# Inactive tyrosine-protein kinase transmembrane receptor ROR1 (ROR1), Homo sapiens

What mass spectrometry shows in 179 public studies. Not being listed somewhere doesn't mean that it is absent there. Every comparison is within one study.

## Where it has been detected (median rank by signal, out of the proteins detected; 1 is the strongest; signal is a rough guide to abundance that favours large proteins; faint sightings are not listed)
  urine | rank 470 of 1700 (8 studies, middle half 330 to 620)
  embryonic stem cells | rank 2100 of 8000 (4 studies, 1800 to 2800)
  amniotic fluid | rank 1000 of 1800 (1 study)
  Ewing sarcoma cells | rank 2100 of 7300 (1 study)
  iPSC-derived astrocytes | rank 2300 of 6900 (2 studies, 1100 to 3500)
  aortic smooth muscle cells | rank 2000 of 5300 (1 study)
  cholangiocytes | rank 2400 of 7500 (1 study)
  iPSC-derived cardiomyocytes | rank 2000 of 4700 (4 studies, 1500 to 3700)
  D283 Med cells | rank 2900 of 9600 (1 study)
  induced pluripotent stem cells | rank 2700 of 7800 (12 studies, middle half 2100 to 3800)
  embryoid bodies | rank 2600 of 7200 (1 study)
  iPSC-derived cardiac cells | rank 2500 of 6800 (1 study)
  valve interstitial cells | rank 2700 of 7600 (1 study)
  stem cell-derived cardiomyocyte aggregates | rank 2000 of 4000 (1 study)
  iPSC-derived cardioids | rank 2300 of 4600 (1 study)
  cardiac organoids | rank 2700 of 5000 (2 studies, 2100 to 3300)
  HT-29 cells | rank 3700 of 9100 (3 studies, 3000 to 4800)
  medulloblastoma | rank 3400 of 7200 (1 study)
  hESC-derived organoids | rank 3400 of 7200 (1 study)
  stem cell-derived cerebral organoids | rank 3000 of 5600 (1 study)
  SNU-C5 cells (Homo sapiens with Escherichia coli) | rank 3900 of 9100 (1 study)
  patient-derived tumoroids | rank 3400 of 6600 (1 study)
  PC-3 cells | rank 3800 of 8300 (2 studies, 2200 to 5400)
  PSN1 cells | rank 4000 of 8900 (1 study)
  SNU-C5 cells | rank 3800 of 8000 (1 study)
  hepatic stellate cells | rank 3400 of 6400 (1 study)
  A549-ACE2 cells (Homo sapiens with Severe acute respiratory syndrome coronavirus 2) | rank 3400 of 6300 (1 study)
  NT2-D1 cells | rank 3000 of 4800 (1 study)
  A549-ACE2 cells | rank 3400 of 6300 (1 study)
  heart left ventricle | rank 3600 of 6800 (2 studies, 1800 to 5500)
  iPSC-derived cardiomyocyte differentiation culture | rank 2900 of 4400 (1 study)
  H9 embryonic stem cells | rank 3000 of 4600 (1 study)
  hTERT RPE-1 cells | rank 3800 of 7100 (1 study)
  SNU-387 cells | rank 3600 of 6300 (2 studies, 2100 to 5000)
  thoracic aorta | rank 3700 of 6800 (1 study)
  iPSC-derived neurons | rank 3600 of 6300 (2 studies, 2500 to 4700)
  dermal fibroblasts | rank 3800 of 7100 (2 studies, 2300 to 5400)
  IMR-90 cells | rank 4000 of 7500 (1 study)
  MDA-MB-231 cells | rank 3900 of 6800 (10 studies, middle half 3100 to 4600)
  A673 cells | rank 3700 of 6300 (1 study)
  HEK293 cells | rank 4300 of 8100 (6 studies, 4100 to 6300)
  SH-SY5Y cells | rank 4200 of 8000 (8 studies, middle half 3700 to 4600)
  MFM223 and MDA-MB-231 cells | rank 4000 of 6900 (1 study)
  Caco-2 cells (Homo sapiens with Severe acute respiratory syndrome coronavirus 2) | rank 4100 of 7400 (1 study)
  Calu-3 cells | rank 4100 of 7400 (2 studies, 3900 to 4400)
  Caco-2 cells | rank 4100 of 7400 (1 study)
  interventricular septum | rank 3600 of 5400 (1 study)
  A549 cells (Homo sapiens with Influenza A virus) | rank 4500 of 8600 (1 study)
  induced neurons | rank 4000 of 6700 (2 studies, 3200 to 4900)
  ARPE-19 cells | rank 4500 of 8300 (1 study)
  Calu-3 cells (Homo sapiens with Severe acute respiratory syndrome coronavirus 2) | rank 4300 of 7500 (2 studies, 4000 to 4700)
  HUVEC-CS cells | rank 3900 of 5900 (1 study)
  mesenchymal stem cells | rank 4100 of 6300 (1 study)
  HPAC cells | rank 4100 of 6100 (1 study)
  RCC4 cells | rank 4200 of 6300 (1 study)
  2-cell embryo | rank 4100 of 6100 (1 study)
  SUM159PT cells | rank 4200 of 6400 (1 study)
  KM12SM cells | rank 4400 of 6700 (1 study)
  MDA-MB-468 cells | rank 5600 of 11000 (1 study)
  iPSC-derived endothelial cells | rank 4500 of 6700 (1 study)
  SW480 cells | rank 4600 of 6900 (1 study)
  kidney tubular epithelial cells | rank 5300 of 9200 (1 study)
  foreskin fibroblasts | rank 4700 of 7200 (1 study)
  aortic endothelial cells | rank 5100 of 8600 (1 study)
  COR-L24 cells | rank 5100 of 8500 (1 study)
  A549 cells | rank 4800 of 7400 (9 studies, middle half 4000 to 5000)
  U2OS cells | rank 5200 of 8700 (3 studies, 4400 to 5900)
  Flp-In T-REx 293 cells | rank 5200 of 8300 (1 study)
  BE(2)-C cells | rank 4900 of 7400 (1 study)
  prostate cancer cells | rank 5600 of 9600 (1 study)
  NCI-H1975 cells | rank 5200 of 7900 (1 study)
  HEK293 Flp-In cells | rank 5400 of 8400 (1 study)
  lung endothelial cells | rank 5500 of 8500 (1 study)
  brain endothelial cells | rank 5600 of 8500 (1 study)
  SU.86.86 cells | rank 5400 of 7900 (1 study)
  blood outgrowth endothelial cells | rank 5600 of 8300 (1 study)
  cardiac endothelial cells | rank 5700 of 8400 (1 study)
  kidney endothelial cells | rank 5800 of 8500 (1 study)
  1321N1 cells | rank 7300 of 11000 (1 study)

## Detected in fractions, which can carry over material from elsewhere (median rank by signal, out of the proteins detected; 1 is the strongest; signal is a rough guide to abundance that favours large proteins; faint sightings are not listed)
  HFFF-TERT fibroblasts, cell surface | rank 96 of 1900 (2 studies, 56 to 140)
  COLO 205 cells, extracellular vesicles | rank 130 of 2100 (1 study)
  HaCaT cells, cell surface | rank 130 of 1100 (1 study)
  SUP-B15 cells, cell surface | rank 200 of 2300 (1 study)
  AGS cells, extracellular vesicles | rank 190 of 1400 (1 study)
  T128 cells, cell surface | rank 270 of 2800 (1 study)
  PANC-1 cells, cell surface | rank 200 of 1400 (1 study)
  blood plasma, depleted of abundant proteins | rank 190 of 1000 (3 studies, 170 to 820)
  N/TERT keratinocytes, cell surface | rank 330 of 2800 (1 study)
  AGS cells, extracellular vesicles (Homo sapiens with Helicobacter pylori) | rank 270 of 1600 (1 study)
  PANC-1 cells, extracellular vesicles | rank 350 of 2500 (1 study)
  RS4;11 cells, cell surface | rank 390 of 2600 (1 study)
  SH-SY5Y cells, cell surface | rank 420 of 2300 (1 study)
  PC-3 cells, extracellular vesicles | rank 300 of 1000 (1 study)
  ARPE-19 cells, extracellular vesicles | rank 490 of 1700 (1 study)
  ARPE-19 cells, early endosomes | rank 710 of 2600 (1 study)
  SK-N-AS cells, plasma membrane | rank 1000 of 4400 (1 study)
  LAPC-4 cells, extracellular vesicles | rank 1200 of 5600 (1 study)
  A549 cells, early endosomes (Homo sapiens with Influenza A virus) | rank 2000 of 7400 (1 study)

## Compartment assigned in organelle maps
  plasma membrane | U2OS cells

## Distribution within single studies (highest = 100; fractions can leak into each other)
  biliary tract cancer cell lines 100, bone cancer cell lines 44, stomach cancer cell lines 36, kidney cancer cell lines 36, down to soft tissue cancer cell lines 7
  HCC1187 cells 100, HCC1937 cells 33, HCC70 cells 27, HCC1954 cells 23, down to SK-BR-3 cells 12
  CAL-51 cells 100, HCC1143 cells 60, MDA-MB-157 cells 51, BT-20 cells 48, down to MCF7 cells 21
  MDA-MB-231 cells 100, MDA-MB-468 cells 85, HCC1937 cells 52, BT-549 cells 49, down to MDA-MB-453 cells 41
  induced pluripotent stem cells 100, embryoid bodies 78, foreskin fibroblasts 31
  induced pluripotent stem cells 100, HT-29 cells 45, RKO cells 6
  embryonic stem cells 100, embryoid bodies 59, foreskin fibroblasts 44
  embryonic stem cells 100, embryoid bodies 61, foreskin fibroblasts 38
  SUP-B15 cells cell surface 100, RS4;11 cells cell surface 28, KOPN-8 cells cell surface 6, SEM cells cell surface 3, down to BEL-1 cells cell surface 1
  COG-LL-402h cells 100, COG-LL-319h cells 79, MHH-CALL-3 cells 54, 380 cells 49, down to REH cells 5
  induced pluripotent stem cells 100, iPSC-derived endothelial cells 13, HUVEC 5
  GIN28 cells membranes 100, GIN31 cells membranes 53, astrocytes membranes 33, GIN8 cells membranes 21
  fractions of MDA-MB-231 cells: small extracellular vesicles 100, motile vesicles 32, blebbisomes 29, large extracellular vesicles 23

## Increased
  osteogenic induction for 14 days vs growth medium (day 0), control shRNA cells — human ASC/TERT1 adipose-derived mesenchymal stem cells carrying a control shRNA vector — 2.2× (n=3)
  STBD1 siRNA knockdown vs control siRNA — human clear cell renal cell carcinoma (ccRCC) cell line cells — 2.9× (n=3)
  FBL knockdown vs scrambled control, 48 h — cultured human cells — 1.3× (n=3)
  FBL knockdown vs scrambled control, 96 h — cultured human cells — 1.6× (n=3)
  STM METTL3 inhibitor vs DMSO — cultured human cells — 2.2× (n=4)
  MG132 (from 2 h after infection) vs no MG132, in vaccinia virus infection at 12 h — human HFFF-TERT fibroblasts — 1.5× (n=3)
  CD44 siRNA knockdown vs control — human Hs578T breast cancer cells — 1.5× (n=3)
  serum starvation (0.01% FBS, 1 day) vs complete medium — proliferative early-passage human IMR90 lung fibroblasts — 1.5× (n=3)
  iPSC 201B7 vs parental dermal fibroblasts — human induced pluripotent stem cells 201B7 vs human dermal fibroblasts HDF1388 in culture — 1.8× (n=3)
  A-83-01 vs no inhibitor, both with TGFb — human LX2 hepatic stellate cells — 1.9× (n=3)
  PLXNB2 siRNA knockdown vs control siRNA, both as clusters — human MDA-MB-231 breast cancer cells — 1.8× (n=3)
  palbociclib (7 days) vs DMSO, in serum-containing medium — human MDA-MB-231 breast cancer cells — 1.5× (n=2)
  MDA-MB-231 triple-negative breast cancer cells vs non-tumorigenic MCF-10A cells — human MDA-MB-231 breast cancer cells vs human MCF-10A breast epithelial cells — 2.9× (n=9)
  FT709 (10 µM, 24 h) vs DMSO — human MiaPaCa-2 pancreatic cancer cells — 2.1× (n=6)
  β-boswellic acid (50 µM, 48 h) vs untreated — human PC-3 prostate cancer cells — 1.9× (n=3)
  differentiated vs undifferentiated, wild type — human SH-SY5Y neuroblastoma cells — 2.2× (n=3)
  chloroquine vs untreated, both in MAP1LC3B knockout — small extracellular vesicles from human triple-negative breast cancer cells — 1.3× (n=2)

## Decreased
  22Rv1 prostate cancer cells vs benign RWPE-1 cells, both in MEM — human 22Rv1 prostate cancer cells vs human RWPE-1 benign prostate epithelial cells — quantified only in RWPE-1 MEM (n=3)
  triple-negative breast tumor vs matched adjacent non-tumor tissue — surgically resected breast tissue from patients with triple-negative breast cancer — 3× (n=9)
  differentiated cells vs stem cells — differentiated epithelial cells of human colon organoids grown in vitro vs stem cells of human colon organoids grown in vitro — 2.4× (n=3)
  goblet cells vs stem cells — goblet cells of human colon organoids grown in vitro vs stem cells of human colon organoids grown in vitro — 1.7× (n=3)
  cortical organoids (IDMA medium) vs undifferentiated iPSCs — 10-week cortical organoids differentiated from human induced pluripotent stem cells vs human induced pluripotent stem cells (UCLiOO017-A-1 line) — quantified only in iPSC (n=3)
  rosiglitazone vs solvent control — adipocytes differentiated in culture from stromal vascular fraction cells of human subcutaneous adipose tissue — 1.7× (n=7)
  embryoid body differentiation vs undifferentiated stem cells — embryoid bodies differentiated from human H9 embryonic stem cells vs human H9 embryonic stem cells — 1.7× (n=3)
  embryoid body differentiation vs undifferentiated stem cells — embryoid bodies differentiated from human HS980 embryonic stem cells vs human HS980 embryonic stem cells — 1.7× (n=3)
  gefitinib-resistant HCC827/GR vs parental HCC827 — human HCC827 lung adenocarcinoma cells — 2.2× (n=3)
  hypoxia (1% O2, 1 week) vs normoxia (21% O2) — human HEK293 wild-type cells — 1.6× (n=3)
  vaccinia virus infection (18 h) vs mock — human HFFF-TERT fibroblasts, cell-surface glycoprotein enrichment — 1.6× (n=2)
  induced hepatocytes vs iPSCs, both control — induced hepatocytes differentiated from human iPSCs in culture vs human induced pluripotent stem cells — 2.7× (n=5)
  Ngn2-induced neurons (18 days) vs hiPSCs — human hiPSC-derived Ngn2-induced neurons vs human hiPSCs — 8.6× (n=2)
  day 1 vs day 0 of neuronal differentiation — H9 human embryonic stem cells differentiating into induced neurons by NGN2 induction — 2.6× (n=2)
  day 2 vs day 0 of neuronal differentiation — H9 human embryonic stem cells differentiating into induced neurons by NGN2 induction — 3.1× (n=2)
  day 4 vs day 0 of neuronal differentiation — H9 human embryonic stem cells differentiating into induced neurons by NGN2 induction — 2.8× (n=2)
  day 6 vs day 0 of neuronal differentiation — H9 human embryonic stem cells differentiating into induced neurons by NGN2 induction — 1.8× (n=2); this study has 3 more such comparisons
  9 days of differentiation vs undifferentiated iPSCs — human iPSC-derived NGN2-induced glial-free excitatory neurons (igNeurons) differentiated from iPSCs — 2.1× (n=3)
  day 40 neurons vs undifferentiated iPSCs — human iPSC-derived NGN2-induced glial-free excitatory neurons (igNeurons) differentiated from iPSCs — 6.8× (n=3)
  day 7 of neuronal induction vs undifferentiated iPSCs — human iPSC-derived cells carrying doxycycline-inducible NGN2, cultured feeder-free — 8× (n=3)
  day 14 of neuronal induction vs undifferentiated iPSCs — human iPSC-derived cells carrying doxycycline-inducible NGN2, cultured feeder-free — 6.7× (n=3)
  TNFα and IL-1β stimulation (7 days) vs unstimulated — small extracellular vesicles from the supernatant of human iPSC-derived astrocytes — quantified only in resting D7 (n=5)
  iPSC-derived endothelial cells (day 21) vs undifferentiated iPSCs — human iPSC-derived endothelial cells vs human induced pluripotent stem cells — 6.3× (n=3)
  day 17 of differentiation vs day 0 — human induced pluripotent stem cells differentiated into keratinocytes in culture — 11× (n=5)
  day 3 of neuronal differentiation vs undifferentiated iPSCs — human KOLF2.1J iPSCs differentiated into neurons in culture — 2.3× (n=5)
  day 7 of neuronal differentiation vs undifferentiated iPSCs — human KOLF2.1J iPSCs differentiated into neurons in culture — 2× (n=5)
  day 10 of neuronal differentiation vs undifferentiated iPSCs — human KOLF2.1J iPSCs differentiated into neurons in culture — 3× (n=5)
  day 14 of neuronal differentiation vs undifferentiated iPSCs — human KOLF2.1J iPSCs differentiated into neurons in culture — 3.4× (n=5); this study has 2 more such comparisons
  day 1 vs day 0 of doxycycline-induced NGN3 differentiation — human NGN3-inducible iPSC-derived neurons (NGN3m line) differentiated in culture — 8.2× (n=3)
  day 3 vs day 0 of doxycycline-induced NGN3 differentiation — human NGN3-inducible iPSC-derived neurons (NGN3m line) differentiated in culture — quantified only in Day 0 (n=3)
  day 5 vs day 0 of doxycycline-induced NGN3 differentiation — human NGN3-inducible iPSC-derived neurons (NGN3m line) differentiated in culture — quantified only in Day 0 (n=3)
  day 4 of differentiation vs day 0 iPSCs — human Ff-I01 iPSCs differentiated into hepatocyte-like cells in 2D culture — 2.6× (n=2)
  day 21 of differentiation vs day 0 iPSCs — human Ff-I01 iPSCs differentiated into hepatocyte-like cells in 2D culture — 1.9× (n=3)
  LNCaP prostate cancer cells vs benign RWPE-1 cells, both in MEM — human LNCaP prostate cancer cells vs human RWPE-1 benign prostate epithelial cells — 1.8× (n=3)
  TGFb vs serum-free medium alone — human LX2 hepatic stellate cells — 1.8× (n=3)
  palbociclib (7 days) vs DMSO — serum-free culture medium of human MDA-MB-231 breast cancer cells — 1.7× (n=3)
  5 uM brequinar (24 h) vs DMSO — human PaTu-8902 pancreatic cancer cells — 1.3× (n=3)
  5 uM brequinar (7 days) vs DMSO — human PaTu-8902 pancreatic cancer cells — 1.5× (n=3)
  differentiation for 10 days vs undifferentiated, wild type — human SH-SY5Y neuroblastoma cells — 2.7× (n=3)
  4 days vs 0 min of differentiation — human pluripotent stem cells differentiating into cerebral organoids — 1.5× (n=4)
  8 days vs 0 min of differentiation — human pluripotent stem cells differentiating into cerebral organoids — 1.9× (n=4)
  temozolomide for 6 days vs untreated — human U251 glioblastoma cells under continuous temozolomide treatment — 1.6× (n=5)
  CPSF6 knockdown vs non-silencing control, both at 37 °C — human U-2 OS osteosarcoma cells — quantified only in control 37 °C (n=4)
  CPSF6 knockdown vs non-silencing control, both at 39 °C — human U-2 OS osteosarcoma cells — quantified only in control 39 °C (n=4)
  32 °C vs 37 °C in non-silencing control cells — human U-2 OS osteosarcoma cells — quantified only in control 37 °C (n=4)
  EL133 vs DMSO — human U2OS cells — 1.5× (n=4)
  CKD stage 5 vs healthy controls — urine of adult people — 3.3× (n=6)
  CKD stage 5 vs CKD stage 1 — urine of adult people — 2.8× (n=9)
  recipients 4 weeks after transplantation vs donors before transplantation — urine of people in living kidney transplantation — 1.7× (n=23)

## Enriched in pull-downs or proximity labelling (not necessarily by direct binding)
  wild-type KRAS PhastID pull-down vs no-bait control — PhastID proximity-labeling streptavidin pull-downs from human A549 cells — quantified only in KRAS WT bait (n=3)
  KRAS G12C PhastID pull-down vs no-bait control — PhastID proximity-labeling streptavidin pull-downs from human A549 cells — quantified only in KRAS G12C bait (n=3)
  CD9-TurboID vs cytosolic TurboID, 60 min biotin — streptavidin pull-downs of biotinylated proteins from CD9-knockout human A549 lung epithelial cells — quantified only in CD9 uninfected 60 min (n=3)
  CD9-TurboID vs cytosolic TurboID, 240 min biotin — streptavidin pull-downs of biotinylated proteins from CD9-knockout human A549 lung epithelial cells — quantified only in CD9 uninfected 240 min (n=3)
  FLAG-ACAD11 pull-down vs empty vector control pull-down — anti-FLAG pull-downs from human HEK293 cells — 5.9× (n=5)
  Kir2.1 wild-type BioID vs transmembrane control BioID — BirA*-FLAG bait BioID streptavidin pull-downs from human Flp-In T-REx 293 cells — quantified only in Kir2.1 WT (n=3)
  EPHB6-BirA*-FLAG pull-down vs YFP-BirA*-FLAG control — streptavidin pull-downs from human Flp-In T-REx HEK293 cells expressing BirA* fusion proteins, treated with tetracycline and biotin — quantified only in EPHB6 bait (n=3)
  LYN-miniTurbo pull-down vs GFP-miniTurbo, both DMSO — streptavidin pull-downs of miniTurbo proximity labelling in human Flp-In T-REx 293 cells — 4.2× (n=3)
  biotinylated glycoproteins vs non-biotinylated background, parental cells — cell surface of human 293T cells — 75× (n=4)
  biotinylated glycoproteins vs non-biotinylated background, TECPR2 mutant cells — cell surface of human 293T cells — 73× (n=4)
  endosome APEX2 (2xFYVE) vs cytosolic APEX2 (NES) — streptavidin pull-downs of APEX2-biotinylated proteins from human HEK293T cells — 12× (n=3)
  late endosome/lysosome APEX2 (LAMTOR1) vs cytosolic APEX2 (NES) — streptavidin pull-downs of APEX2-biotinylated proteins from human HEK293T cells — 42× (n=3)
  EPHA2-BirA*-FLAG BioID vs YFP-BirA*-FLAG control — streptavidin pull-downs from human HEK293 T-REx cells expressing BirA*-FLAG fusions, induced with tetracycline and treated with biotin — quantified only in EPHA2 BioID (n=3)
  PRICKLE3 miniTurboID vs miniTurboID alone — streptavidin pull-downs of biotinylated proteins from human HEK293 T-REx cells expressing miniTurboID-V5 — 6.3× (n=5)

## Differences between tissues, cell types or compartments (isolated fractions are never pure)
  fibroblasts vs iPSCs — Homo sapiens — 3× lower (n=3)
  foreskin fibroblasts vs H9 embryonic stem cells — Homo sapiens — 2.3× lower (n=3)
  foreskin fibroblasts vs HS980 embryonic stem cells — Homo sapiens — 2.6× lower (n=3)
  hepatic stellate cells vs hepatocytes — Homo sapiens — quantified only in Stellate cells (n=3)
  HT-29 cells vs iPSCs — Homo sapiens — 2.2× lower (n=3)
  HUVECs vs iPSCs — Homo sapiens — 18× lower (n=3)
  hiPS cells vs HEK293 cells, both carrying inducible KRAB-dCas9 — Homo sapiens — 8.1× higher (n=3)
  MoVes vs small EVs — extracellular vesicles from human MDA-MB-231 breast cancer cells — 3× lower (n=3)
  RKO cells vs iPSCs — Homo sapiens — 17× lower (n=3)
  RS4;11 B-ALL cells vs EBV B lymphoblastoid cells — Homo sapiens cell surface — quantified only in RS4;11 (n=3)

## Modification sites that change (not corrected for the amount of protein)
  K651 ubiquitylation (GlyGly on lysine) (Q01973): atrial fibrillation vs sinus rhythm — left atrial appendage tissue of patients undergoing cardiac valve surgery — 2.3× higher (n=3)
  S776 phosphorylation (Q01973): 10% serum (10 min) vs untreated — human ML-1 cells — 1.5× lower (n=4)